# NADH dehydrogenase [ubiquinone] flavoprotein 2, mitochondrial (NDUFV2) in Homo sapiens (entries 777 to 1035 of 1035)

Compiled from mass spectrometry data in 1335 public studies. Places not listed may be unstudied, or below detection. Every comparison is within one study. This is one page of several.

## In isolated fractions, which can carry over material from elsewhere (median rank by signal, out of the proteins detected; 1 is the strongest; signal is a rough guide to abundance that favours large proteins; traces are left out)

* K562 cells, mitochondria insoluble fraction — rank 360 of 2700 (1 study)
* A549 cells, nucleus — rank 280 of 1500 (1 study)
* kidney tubulointerstitium, cellular fraction — rank 320 of 2000 (1 study)
* SK-N-BE(2)-C cells, plasma membrane — rank 530 of 4900 (1 study)
* HEK293F cells, microsomes — rank 450 of 3500 (1 study)
* glomerulus, cellular fraction — rank 370 of 2300 (1 study)
* myeloma plasma cells, cell surface — rank 360 of 2000 (1 study)
* NCI-H358 tumoroids, extracellular matrix extract — rank 400 of 2500 (1 study)
* SK-N-AS cells, plasma membrane — rank 540 of 4400 (1 study)
* RPE1 cells, chromatin — rank 560 of 4600 (1 study)
* hippocampus, RIPA buffer extract — rank 550 of 4200 (1 study)
* fibroblasts, mitochondria-enriched membranes — rank 470 of 3100 (1 study)
* angular gyrus, sarkosyl-insoluble fraction — rank 750 of 7500 (1 study)
* cerebral cortex, synaptoneurosomes — rank 640 of 5400 (1 study)
* HEK293 cells, mitochondria — rank 520 of 3400 (5 studies, 93 to 840)
* lung, insoluble fraction — rank 330 of 1400 (1 study)
* SH-SY5Y cells, cell surface — rank 430 of 2300 (1 study)
* MCF7 cells, membrane and organelle fraction — rank 380 of 1800 (1 study)
* AMO-1 cells, cell surface — rank 520 of 3400 (1 study)
* SH-SY5Y cells, mitochondria — rank 490 of 3000 (1 study)
* umbilical vein endothelial cells, mitochondria — rank 500 of 2900 (1 study)
* brain microvessels, microvessels — rank 370 of 1600 (1 study)
* U2OS cells, nucleus — rank 380 of 1600 (1 study)
* U2OS cells, chromatin — rank 640 of 4400 (2 studies, 320 to 950)
* DOK cells, migrasomes — rank 460 of 2300 (1 study)
* brain, extracellular matrix — rank 350 of 1200 (1 study)
* NLF cells, plasma membrane — rank 660 of 4300 (1 study)
* foreskin fibroblasts, nucleus — rank 680 of 4500 (1 study)
* neuroblastoma xenograft, plasma membrane — rank 660 of 4300 (1 study)
* HD-MB03 cells, nucleus — rank 480 of 2200 (1 study)
* HAP1 cells, mitochondria — rank 540 of 2700 (1 study)
* trophectoderm stem cells, nanovesicles — rank 480 of 2100 (1 study)
* U2OS cells, microtubule-enriched residue — rank 580 of 2800 (1 study)
* engineered vascular tissue, soluble extract — rank 1000 of 8100 (1 study)
* substantia nigra, neuromelanin granules — rank 480 of 1800 (1 study)
* Kelly cells, plasma membrane — rank 680 of 3400 (1 study)
* HEK293F cells, nucleus — rank 840 of 5100 (1 study)
* skin, amyloid fibril extract — rank 520 of 1900 (1 study)
* HCT116 cells, nucleus — rank 750 of 3700 (2 studies, 680 to 820)
* adipocytes, mitochondria — rank 570 of 2000 (1 study)
* fibroblasts, organelles — rank 1100 of 6700 (1 study)
* U2OS cells, mitochondria — rank 600 of 2100 (1 study)
* blood plasma, depleted of abundant proteins — rank 790 of 3500 (2 studies, 460 to 1100)
* HEK293 cells, polysome fractions 9-10 — rank 720 of 2900 (1 study)
* RPMI 8226 cells, cell surface — rank 730 of 2900 (2 studies, 700 to 760)
* BLaER1 cells, chromatin — rank 960 of 4800 (1 study)
* angular gyrus, Sarkosyl-soluble fraction — rank 880 of 4000 (1 study)
* IMR-90 cells, insoluble fraction — rank 1200 of 7300 (1 study)
* IMR-5 cells, plasma membrane — rank 970 of 4500 (1 study)
* spinal cord, synaptoneurosomes — rank 1100 of 5500 (1 study)
* HCT116 cells, membranes — rank 820 of 3100 (2 studies, 520 to 1100)
* cerebral cortex, microvessels — rank 1200 of 6100 (1 study)
* fetal cortex cerebroids, soluble ECM fraction — rank 830 of 2800 (1 study)
* fibroblasts, organelles (Homo sapiens with Murine respirovirus) — rank 1300 of 6700 (1 study)
* NCCIT cells, membranes — rank 930 of 3400 (1 study)
* NB-EBC1 cells, plasma membrane — rank 1200 of 5000 (1 study)
* IMR-90 cells, soluble fraction — rank 1400 of 7100 (1 study)
* engineered vascular tissue, ECM-enriched extract (guanidine) — rank 1500 of 7800 (1 study)
* retina, lysis buffer extract — rank 1200 of 4400 (1 study)
* glioblastoma cells, mitochondria-associated membranes — rank 1600 of 7500 (1 study)
* NBL-S cells, plasma membrane — rank 1300 of 4800 (1 study)
* HEK293 cells, soluble fraction — rank 1200 of 4300 (1 study)
* hippocampus, lysis buffer extract — rank 1200 of 4300 (1 study)
* HEK293 cells, chromatin — rank 1300 of 4500 (1 study)
* fibroblasts, nucleus — rank 1600 of 6600 (1 study)
* fibroblasts, nucleus (Homo sapiens with Murine respirovirus) — rank 1700 of 6600 (1 study)

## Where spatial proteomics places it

* mitochondrion — U2OS cells, NCI-H1568 cells, NCI-H1975 cells, NCI-H2009 cells, NCI-H727 cells, Flp-In 293 cells, MRC-5 cells, liver, HEK293 cells, SGBS adipocytes, THP-1 cells, iNeurons, iPSC-CMs, A549 cells

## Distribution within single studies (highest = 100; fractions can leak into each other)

* SK-BR-3 cells 100, LCC2 cells 84, MCF7 cells 65, HCC1187 cells 62, down to HCC70 cells 53
* hepatocytes 100, Kupffer cells 45, hepatic stellate cells 14, liver sinusoidal endothelial cells 8
* RKO cells 100, HT-29 cells 60, induced pluripotent stem cells 48
* HL-60 cells 100, MOLM-13 cells 82, SIG-M5 cells 74, MV4-11 cells 72, down to ML-2 cells 18
* SU.86.86 cells 100, TT cells 69, KYSE-270 cells 67, COR-L24 cells 33
* fractions of trophectoderm stem cells: nanovesicles 100, whole 36, extracellular vesicles 9
* vertebra 100, skull 94, pelvis 44
* SNU-387 cells 100, HepG2 cells 81, Huh7 cells 77, HLE cells 51, down to Hep3B cells 31
* MCF7 cells 100, BLM cells 88, K562 cells 87, NCI-H2030 cells 81, down to LPS141 cells 39
* SW1990 cells 100, AsPC-1 cells 94, HPAC cells 87, Panc 10.05 cells 46, down to PANC-1 cells 38
* SNU-387 cells 100, HepG2 cells 82, Huh7 cells 78, PH5CM-LTb1 cells 59, down to Hep3B cells 31
* MCF10A cells 100, BT-549 cells 38, MDA-MB-231 cells 16
* fractions of HEK293T cells: whole 100, REEP5-positive ER membrane vesicles 72, microsomes 47
* fractions of HEK293T cells: whole 100, SEC61b-positive ER membrane vesicles 41, microsomes 38
* fractions of MDA-MB-231 cells: motile vesicles 100, blebbisomes 57, large extracellular vesicles 24, small extracellular vesicles 1

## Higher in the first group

* 6 Gy irradiation (48 h) vs untreated, in PBRM1 knockout cells [human 1BR3-hTERT immortalized fibroblasts]: 1.3× (n=2)
* 22Rv1 prostate cancer cells vs benign RWPE-1 cells, both in MEM [human 22Rv1 prostate cancer cells vs human RWPE-1 benign prostate epithelial cells]: 1.7× (n=3)
* osteogenic induction for 14 days vs growth medium (day 0), mock control cells [human ASC/TERT1 adipose-derived mesenchymal stem cells carrying an empty vector]: 1.9× (n=3)
* osteogenic induction for 14 days vs growth medium (day 0), control shRNA cells [human ASC/TERT1 adipose-derived mesenchymal stem cells carrying a control shRNA vector]: 1.6× (n=3)
* HIV-1 and SARS-CoV-2 co-infection vs mock [primary human brain astrocytes cultured from healthy cortical tissue]: 1.3× (n=3)
* adipogenic differentiation (14 days) vs undifferentiated [human bone marrow-derived mesenchymal stromal cells expanded in culture]: 1.8× (n=5)
* TWS119 (7 µmol/L) vs DMSO [chronically stimulated human primary CD8+ T cells expanded in culture]: 1.7× (n=3)
* neurons vs neural progenitor cells [cortical neurons differentiated from human induced pluripotent stem cells vs neural progenitor cells differentiated from human induced pluripotent stem cells]: 2.1× (n=6)
* cortical organoids (BrainPhys medium) vs undifferentiated iPSCs [10-week cortical organoids differentiated from human induced pluripotent stem cells vs human induced pluripotent stem cells (UCLiOO017-A-1 line)]: 1.6× (n=3)
* conversion into adipocyte-like cells vs non-converted fibroblasts [normal human dermal fibroblasts cultured in vitro]: 2.6× (n=6)
* rosiglitazone vs solvent control [adipocytes differentiated in culture from stromal vascular fraction cells of human subcutaneous adipose tissue]: 1.5× (n=7)
* 5 µM FRB56 vs untreated [patient-derived GNS166 glioma stem cells cultured as adherent neural stem cell cultures]: 1.7× (n=4)
* alternative oxidase expression vs none, in COX4I1/COX4I2 knockout cells [human HEK293 cells]: 2.8× (n=3, technical repeats)
* alternative oxidase expression vs none, in COX6B1 knockout cells [human HEK293 cells]: 2.8× (n=3, technical repeats)
* AOX expression in COX6B1 knockout vs COX6B1 knockout [human HEK293 cells]: 2.7× (n=3)
* testosterone, follistatin and myokine cocktail combined vs untreated [human embryonic stem cell-derived skeletal muscle myotubes (GENEA016 line) differentiated in culture]: 1.6× (n=3)
* narciclasine (24 h) vs DMSO [human HMC3 microglial cells]: 1.6× (n=3)
* Torin2 (24 h) vs DMSO [human HMC3 microglial cells]: 1.8× (n=3)
* replicative senescent vs proliferative [NP-40-insoluble fraction of human IMR90 lung fibroblasts]: 1.7× (n=4)
* replicative senescent vs proliferative, both ATP-supplemented [NP-40-insoluble fraction of human IMR90 lung fibroblasts]: 1.9× (n=4)
* Ngn2-induced neurons (18 days) vs hiPSCs [human hiPSC-derived Ngn2-induced neurons vs human hiPSCs]: 1.8× (n=2)
* day 6 vs day 0 of neuronal differentiation [H9 human embryonic stem cells differentiating into induced neurons by NGN2 induction]: 1.5× (n=2)
* day 8 vs day 0 of neuronal differentiation [H9 human embryonic stem cells differentiating into induced neurons by NGN2 induction]: 1.6× (n=2)
* day 10 vs day 0 of neuronal differentiation [H9 human embryonic stem cells differentiating into induced neurons by NGN2 induction]: 1.7× (n=2)
* day 12 vs day 0 of neuronal differentiation [H9 human embryonic stem cells differentiating into induced neurons by NGN2 induction]: 1.8× (n=2)
* day 40 neurons vs undifferentiated iPSCs [human iPSC-derived NGN2-induced glial-free excitatory neurons (igNeurons) differentiated from iPSCs]: 2.7× (n=3)
* day 7 of neuronal induction vs undifferentiated iPSCs [human iPSC-derived cells carrying doxycycline-inducible NGN2, cultured feeder-free]: 1.8× (n=3)
* day 14 of neuronal induction vs undifferentiated iPSCs [human iPSC-derived cells carrying doxycycline-inducible NGN2, cultured feeder-free]: 1.9× (n=3)
* aneurysm tissue without thrombus vs control aorta [infrarenal abdominal aorta tissue from human adults]: 1.9× (n=5)
* day 60 vs day 5 of maturation, wild type [human iPSC-derived cardiomyocytes]: 3.5× (n=3)
* day 7 of neuronal differentiation vs undifferentiated iPSCs [human KOLF2.1J iPSCs differentiated into neurons in culture]: 2.5× (n=5)
* day 10 of neuronal differentiation vs undifferentiated iPSCs [human KOLF2.1J iPSCs differentiated into neurons in culture]: 3× (n=5)
* day 14 of neuronal differentiation vs undifferentiated iPSCs [human KOLF2.1J iPSCs differentiated into neurons in culture]: 3.2× (n=5)
* day 21 of neuronal differentiation vs undifferentiated iPSCs [human KOLF2.1J iPSCs differentiated into neurons in culture]: 2.8× (n=5)
* day 28 of neuronal differentiation vs undifferentiated iPSCs [human KOLF2.1J iPSCs differentiated into neurons in culture]: 2.4× (n=5)
* day 5 vs day 0 of doxycycline-induced NGN3 differentiation [human NGN3-inducible iPSC-derived neurons (NGN3m line) differentiated in culture]: 2.2× (n=3)
* day 5 vs day 3 of doxycycline-induced NGN3 differentiation [human NGN3-inducible iPSC-derived neurons (NGN3m line) differentiated in culture]: 1.9× (n=3)
* day 7 of differentiation vs day 0 iPSCs [human Ff-I01 iPSCs differentiated into hepatocyte-like cells in 2D culture]: 1.4× (n=3)
* day 13 of differentiation vs day 0 iPSCs [human Ff-I01 iPSCs differentiated into hepatocyte-like cells in 2D culture]: 1.8× (n=3)
* day 17 of differentiation vs day 0 iPSCs [human Ff-I01 iPSCs differentiated into hepatocyte-like cells in 2D culture]: 3.8× (n=2)
* day 21 of differentiation vs day 0 iPSCs [human Ff-I01 iPSCs differentiated into hepatocyte-like cells in 2D culture]: 2.4× (n=3)
* PMA vs untreated, in SNORD127-inactivated cells [human K562 cells with SNORD127 gene inactivated]: 2.2× (n=3)
* PMA vs untreated, in SNORD98-inactivated cells [human K562 cells with SNORD98 gene inactivated]: 1.5× (n=4)
* differentiation day 2 (48 h) vs proliferating myoblasts (day -1) [immortalized human KM155C25 skeletal muscle satellite cells]: 1.3× (n=3)
* differentiation day 3 (72 h) vs proliferating myoblasts (day -1) [immortalized human KM155C25 skeletal muscle satellite cells]: 1.5× (n=3)
* differentiation day 4 (96 h) vs proliferating myoblasts (day -1) [immortalized human KM155C25 skeletal muscle satellite cells]: 1.6× (n=3)
* LNCaP prostate cancer cells vs benign RWPE-1 cells, both in MEM [human LNCaP prostate cancer cells vs human RWPE-1 benign prostate epithelial cells]: 1.9× (n=3)
* day 15 of differentiation vs day 0, wild type [human LUHMES cells differentiated towards neurons in culture]: 1.6× (n=3)
* palbociclib (7 days) vs DMSO, in serum-containing medium [human MDA-MB-231 breast cancer cells]: 1.5× (n=2)
* palbociclib (7 days) vs DMSO, serum-free medium for the last 24 h [human MDA-MB-231 breast cancer cells]: 1.4× (n=3)
* E14 (1 µM, 18 h) vs DMSO [human MM.1S multiple myeloma cells]: 1.5× (n=4)
* CAF-induced MDSC vs immature dendritic cells [monocyte-derived myeloid cells from healthy human blood donors]: 1.9× (n=3)
* IGF1 supplementation vs none, day 3 of differentiation [primary human myotubes differentiated in culture from skeletal muscle myoblasts in serum-free medium]: 1.6× (n=4)
* day 59 duct-like organoids vs day 13 pancreatic progenitors [pancreatic cells differentiated in vitro from human embryonic stem cell line HUES8]: 1.8× (n=3)
* 500 nM brequinar (7 days) vs DMSO [human PaTu-8902 pancreatic cancer cells]: 1.3× (n=3)
* METTL1 knockout vs control [human prostate cancer cell line clones edited with CRISPR-Cas9]: 1.5× (n=8)
* rosiglitazone vs DMSO (8 days) [in vitro differentiated human SGBS adipocytes]: 1.5× (n=3)
* 10 µM TBBPS vs DMSO (8 days) [in vitro differentiated human SGBS adipocytes]: 2.2× (n=4)
* retinoic acid in 10% FBS for 6 days vs undifferentiated [human SH-SY5Y neuroblastoma cells]: 1.7× (n=3)
* retinoic acid in 3% FBS for 6 days vs undifferentiated [human SH-SY5Y neuroblastoma cells]: 1.7× (n=3)
* long-term endurance training vs untrained, in men [vastus lateralis skeletal muscle of adult men]: 1.4× (n=9)
* long-term endurance training vs untrained, in women [vastus lateralis skeletal muscle of adult women]: 1.5× (n=8)
* PMA-differentiated M0 macrophages vs undifferentiated THP-1 monocytes [PMA-differentiated human THP-1 macrophages vs human THP-1 cells]: 1.5× (n=3)
* RAD23B siRNA vs non-targeting control siRNA, in etoposide-induced senescent cells [human WI-38 fibroblasts made senescent by etoposide treatment]: 1.7× (n=4)

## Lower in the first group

* riboflavin-deficient vs 1 µM riboflavin medium, 96 h [human A375 melanoma cells]: 2.3× (n=5)
* riboflavin-deficient vs 1 µM riboflavin medium, 144 h [human A375 melanoma cells]: 2.8× (n=5)
* ulcerative colitis affected area vs control [ascending colon biopsies from pediatric patients]: 2.1× (n=30)
* EBV infection (2 days) vs uninfected [primary B cells isolated from human peripheral blood and cultured]: 1.3× (n=3)
* EBV infection (4 days) vs uninfected [primary B cells isolated from human peripheral blood and cultured]: 1.4× (n=3)
* EBV infection (7 days) vs uninfected [primary B cells isolated from human peripheral blood and cultured]: 1.4× (n=3)
* EBV infection (14 days) vs uninfected [primary B cells isolated from human peripheral blood and cultured]: 1.3× (n=3)
* paraquat (100 µM, 24 h) vs untreated [primary human brain microvascular endothelial cells]: 2.9× (n=3)
* prototypic OROV BeAn infection vs mock [brain organoids derived from human induced pluripotent stem cells]: 1.8× (n=3)
* novel reassortant OROV infection vs mock [brain organoids derived from human induced pluripotent stem cells]: 1.7× (n=3)
* BT-549 triple-negative breast cancer cells vs non-tumorigenic MCF-10A cells [human BT-549 breast cancer cells vs human MCF-10A breast epithelial cells]: 2.4× (n=9)
* SARS-CoV-2 infection (24 h) vs mock [human Calu-3 cells]: 1.3× (n=3)
* IMT1 (48 h) vs untreated [cultured human cancer cells]: 1.7× (n=5)
* IMT1 (96 h) vs untreated [cultured human cancer cells]: 2.2× (n=5)
* day 70 vs day 0 of differentiation [human cerebral organoids derived from stem cells]: 1.4× (n=4)
* day 120 vs day 0 of differentiation [human cerebral organoids derived from stem cells]: 1.4× (n=4)
* colon tumour vs non-tumour mucosa [extracellular vesicles isolated from the interstitium of human colon tissue]: 1.8× (n=10)
* primary colorectal cancer tumour vs normal colon tissue [formalin-fixed paraffin-embedded tissue from colorectal cancer patients]: 1.7× (n=16)
* colorectal cancer tumor vs adjacent normal tissue [colon tissue from colorectal cancer patients]: 1.9× (n=45)
* colorectal adenocarcinoma vs matched benign colonic mucosa [colorectal adenocarcinoma tissue of colorectal cancer patients vs colonic mucosa of colorectal cancer patients]: 1.7× (n=15)
* GC7 vs untreated [human DU145 prostate cancer cells]: 2× (n=3)
* Barth syndrome vs non-failing donors [left ventricular heart tissue of humans]: 3.7× (n=13)
* MRPS27 knockout vs wild type [human HEK293 cells]: 1.9× (n=4)
* MRPS31 knockout vs wild type [human HEK293 cells]: 2.6× (n=4)
* GTPBP8 knockout vs wild type [mitochondria isolated from human HEK293 cells]: 4.9× (n=3)
* COX6B1 knockout vs wild type [human HEK293 cells]: 4.4× (n=3)
* ATP5F1B knockout vs wild type [human HEK293 cells]: 3.9× (n=3)
* SDHA knockout vs control [human HEK293 cells]: 2.5× (n=3)
* doxycycline-induced SPG7 E409Q vs uninduced (DMSO) [human HEK cells with inducible His-tagged SPG7]: 1.8× (n=5)
* CRISTA (SMIM26) knockout vs scramble control [mitochondria isolated from human HEK293T cells]: 1.7× (n=4)
* DMAC1 knockout vs wild type [human HEK293T cells]: 2.9× (n=3)
* FOXRED1 knockout vs wild type [human HEK293T cells]: 1.9× (n=3)
* NDUFA8 knockout vs wild type [human HEK293T cells]: 3.1× (n=3)
* NDUFAF1 knockout vs wild type [human HEK293T cells]: 2.7× (n=3); this study has 5 more such comparisons
* MG132 vs DMSO in cysteine-free medium [human HEK293T cells]: 1.9× (n=4)
* HNF4A DNA-binding domain deletion vs wild type, at day 9 [hepatic progenitor cells (day 9 of differentiation) derived from human embryonic stem cells]: 2.7× (n=4)
* HNF4A SUMO consensus motif mutant (K365R, D367A) vs wild type, at day 9 [hepatic progenitor cells (day 9 of differentiation) derived from human embryonic stem cells]: 1.7× (n=4)
* HNF4A DNA-binding domain deletion vs wild type, at day 16 [immature hepatocytes (day 16 of differentiation) derived from human embryonic stem cells]: 4× (n=4)
* elesclomol with CuCl2 vs vehicle (DMSO) [human HT-1080 fibrosarcoma cells]: 1.5× (n=3)
* iPSC 201B7 vs parental dermal fibroblasts [human induced pluripotent stem cells 201B7 vs human dermal fibroblasts HDF1388 in culture]: 1.6× (n=3)
* Crohn's disease vs healthy control [intestinal biopsies (ileum or colon) from newly diagnosed, treatment-naive patients and healthy controls]: 1.6× (n=67)
* MYLIP knockdown vs non-targeting control [lysosomes isolated by Lyso-IP from human K562 CRISPRi cells (total lysosomal extract)]: 1.4× (n=3)
* ATP6V1E1 knockdown vs non-targeting control [lysosomes isolated by Lyso-IP from human K562 CRISPRi cells (total lysosomal extract)]: 1.7× (n=3)
* chromophobe renal cell carcinoma tumour vs adjacent healthy kidney tissue [adjacent non-tumour kidney tissue from patients with chromophobe renal cell carcinoma]: 3.6× (n=10)
* day 34 vs day 22 of differentiation [kidney organoids differentiated from human induced pluripotent stem cells]: 1.6× (n=3)
* hepatocellular carcinoma tumor vs adjacent non-tumor tissue [liver tissue from patients with hepatocellular carcinoma]: 2.6× (n=124)
* Mn2L2Pt adduct vs untreated [human MCF10A breast epithelial cells]: 2.7× (n=3)
* Melbourne Medium vs conventional DMEM, both in 2D culture [human MDA-MB-231 breast cancer cells]: 2× (n=4)
* TR-57 (150 nM, 48 h) vs DMSO vehicle [human MDA-MB-231 triple-negative breast cancer cells]: 3.8× (n=11)
* MDA-MB-231 triple-negative breast cancer cells vs non-tumorigenic MCF-10A cells [human MDA-MB-231 breast cancer cells vs human MCF-10A breast epithelial cells]: 5.7× (n=9)
* acinar cell carcinoma vs normal [formalin-fixed paraffin-embedded pancreas tissue from people]: 1.8× (n=9)
* pancreatoblastoma vs normal [formalin-fixed paraffin-embedded pancreas tissue from people]: 1.7× (n=9)
* pancreatic ductal adenocarcinoma vs normal [formalin-fixed paraffin-embedded pancreas tissue from people]: 2.1× (n=9)
* compound T (48 h) vs DMSO [human PC3 cells]: 1.5× (n=3)
* periprosthetic joint infection vs non-infectious arthroplasty failure [sonicate fluid from arthroplasty components removed at revision surgery from people]: 2.5× (n=24)
* hypospermatogenesis vs obstructive azoospermia with normal spermatogenesis [formalin-fixed paraffin-embedded testis biopsies from men with azoospermia]: 2.6× (n=9)
* Sertoli cell only syndrome vs obstructive azoospermia with normal spermatogenesis [formalin-fixed paraffin-embedded testis biopsies from men with azoospermia]: 2.4× (n=9)
* temozolomide for 6 days vs untreated [human U251 glioblastoma cells under continuous temozolomide treatment]: 2× (n=5)
* temozolomide for 10 days vs untreated [human U251 glioblastoma cells under continuous temozolomide treatment]: 2× (n=5)
* 32 °C vs 37 °C in non-silencing control cells [human U-2 OS osteosarcoma cells]: 1.5× (n=4)
* 32 °C vs 37 °C in CPSF6 knockdown cells [human U-2 OS osteosarcoma cells]: 1.6× (n=4)

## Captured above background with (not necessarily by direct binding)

* FLAG-PLIN5 pull-down vs FLAG-β-Gal pull-down [anti-FLAG pull-downs from human AC16 cardiomyocytes]: 2.9× (n=3)
* COX4-Flag pull-down vs COA7 knockout control [anti-FLAG pull-downs from human cultured cells]: 9.5× (n=3)
* TMEM126A-Flag pull-down vs wild-type control, digitonin [anti-FLAG pull-downs from human cultured cells]: quantified only in TMEM126A-Flag Dig (n=3)
* PHB2-BirA*-Flag pull-down vs BirA*-Flag alone [streptavidin pull-downs from human cultured cells expressing BirA*-Flag fusions]: 3.7× (n=3)
* Flag-OCIAD2 pull-down vs control [anti-FLAG pull-downs from human HEK293 cells]: 18× (n=3)
* FLAG-SFXN4 pull-down vs control pull-down [anti-FLAG pull-downs from human HEK293 cells]: 4.9× (n=3)
* COX4-FLAG pull-down vs untagged control [anti-FLAG pull-downs from human HEK293 cells]: 3.4× (n=3)
* MTS-APEX2 labelling pull-down vs negative control [streptavidin pull-downs of biotin-labelled proteins from human HEK293 cells expressing mitochondrial matrix-targeted APEX2]: quantified only in MTS-APEX2 (n=3)
* hydroxylamine-treated (S-palmitoylated protein enrichment) vs no hydroxylamine control [acyl-biotin exchange streptavidin pull-downs from human HEK293 cells]: quantified only in hydroxylamine (n=4)
* 1 uM Rabazi probe vs 1 uM rabeprazole without azide [probe-labelling pull-downs from human HEK293 MSR cells]: 2.8× (n=3)
* 10 uM Rabazi probe vs 10 uM rabeprazole without azide [probe-labelling pull-downs from human HEK293 MSR cells]: 15× (n=3)
* anti-SSBP1 antibody vs control IgG [antibody-guided proximity-labeling pull-downs from human HEK293T cells]: quantified only in SSBP1 antibody (n=3)
* anti-TOMM20 antibody vs control IgG [antibody-guided proximity-labeling pull-downs from human HEK293T cells]: 13× (n=3)
* NDUFAB1-FLAG pull-down vs wild-type control pull-down [anti-FLAG pull-downs from human HEK293T cells]: 5.1× (n=3)
* AFG3L2-His pull-down vs cells without His-tagged bait [anti-His pull-downs from human HEK293T Flp-In T-REx cells after DSP cross-linking and digitonin lysis]: 4.5× (n=4)
* AFG3L2 E408Q-His pull-down vs cells without His-tagged bait [anti-His pull-downs from human HEK293T Flp-In T-REx cells after DSP cross-linking and digitonin lysis]: 4× (n=4)
* mEGFP-SEC22B pull-down vs mEGFP alone pull-down [GFP-Trap pull-downs from lentivirally transduced human HUVECs]: 25× (n=3)
* NDP52 IP vs control IP, both irradiated [human Group 3 medulloblastoma cells]: 2.8× (n=3)
* EVI1 IP vs IgG IP, in 4x PLASS control cells [anti-EVI1 immunoprecipitates from nuclear lysates of human MUTZ3 cells vs IgG control immunoprecipitates from nuclear lysates of human MUTZ3 cells]: quantified only in EVI1 IP PLASS (n=3)
* 673A-Ald probe pull-down vs DMSO no-probe control [streptavidin pull-downs from human cells with doxycycline-induced NRAS Q61R expression after 14 days of senescence induction]: 2.6× (n=4)
* anti-TBC1D4 pull-down (insulin-stimulated) vs control IgG [anti-TBC1D4 immunoprecipitates from human skeletal muscle]: 2.1× (n=4)

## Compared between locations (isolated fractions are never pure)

* embryonal carcinoma cells vs foreskin fibroblasts [Homo sapiens]: 1.8× lower (n=3)
* primary adipocytes vs stromal vascular fraction [Homo sapiens]: 1.8× higher (n=7)
* density fraction 7 (mitochondria-enriched EVs) vs fraction 4 (endo-lysosomal-enriched EVs) [extracellular vesicles isolated by density gradient from postmortem brain tissue of individuals with Alzheimer's disease]: 10× higher (n=8)
* density fraction 8 vs fraction 1 [extracellular vesicles isolated by density gradient from postmortem brain tissue of individuals with Alzheimer's disease]: 28× higher (n=5)
* membrane/organelle fraction vs cytosol, resting cells [Homo sapiens CD4+ T cells]: 5.2× higher (n=3)
* isolated cerebral vessels vs bulk cortical tissue [cortical brain tissue of healthy adult humans]: 2× lower (n=4)
* embryonic stem cells vs foreskin fibroblasts [Homo sapiens]: 1.9× lower (n=3)
* fibroblasts vs iPSCs [Homo sapiens]: 1.3× higher (n=3)
* nuclear fraction vs cytoplasmic fraction [Homo sapiens HEK293F cells]: 4.3× higher (n=4)
* microsomes vs cell lysate [human HEK293T cells expressing cleavable epitope-tagged REEP5]: 2.2× lower (n=3)
* microsomes vs cell lysate [human HEK293T cells expressing cleavable epitope-tagged SEC61b]: 2.7× lower (n=3)
* hepatic stellate cells vs hepatocytes [Homo sapiens]: 6.4× lower (n=3)
* HepG2 cells vs PH5CH hepatocytes [Homo sapiens]: 1.6× higher (n=3)
* neurites vs somata, wild-type ZNF804A [Homo sapiens iPSC-derived cortical neurons]: 1.7× lower (n=5)
* liver sinusoidal endothelial cells vs hepatocytes [Homo sapiens]: 12× lower (n=3)
* MCF-7 vs HEK293 cells [Homo sapiens]: 1.8× higher (n=3)
* MoVes vs small EVs [extracellular vesicles from human MDA-MB-231 breast cancer cells]: 110× higher (n=3)
* nucleus vs whole cell input [human neural stem cells]: 1.5× lower (n=4)
* hSYN1::dTomato+ neurons vs SOX2::EGFP+ progenitors at day 60 [Homo sapiens]: 1.4× higher (n=3)
* hSYN1::dTomato+ neurons vs SOX2::EGFP+ progenitors at day 90 [Homo sapiens]: 1.5× higher (n=3)
* hSYN1::dTomato+ neurons vs SOX2::EGFP+ progenitors at day 120 [Homo sapiens]: 1.3× higher (n=3)
* PC3 vs 22RV1 cells, both vehicle controls in full medium [Homo sapiens]: 3.1× lower (n=2)
* RKO cells vs iPSCs [Homo sapiens]: 2.1× higher (n=3)
* SCC-25 cells vs HSC-6 cells [Homo sapiens]: 1.8× lower (n=3)
* skull vs pelvis [Homo sapiens]: 2.1× higher (n=15)
* subacromial bursa vs supraspinatus tendon [Homo sapiens]: 2.3× higher (n=7)
* small membrane-bound remnants vs cell lysate [human SW620 colorectal cancer cells]: quantified only in SW620 lysate (n=3)
* extracellular vesicles vs whole cell lysate [Homo sapiens trophectoderm stem cells]: 4.2× lower (n=6)
* type 2 vs type 1 fibres, before training [Homo sapiens]: 1.5× lower (n=4)
* visceral vs subcutaneous adipose tissue [Homo sapiens]: 2.2× higher (n=32)
* white matter vs cortex in control brain [laser-microdissected formalin-fixed post-mortem human brain tissue]: 2.4× lower (n=3)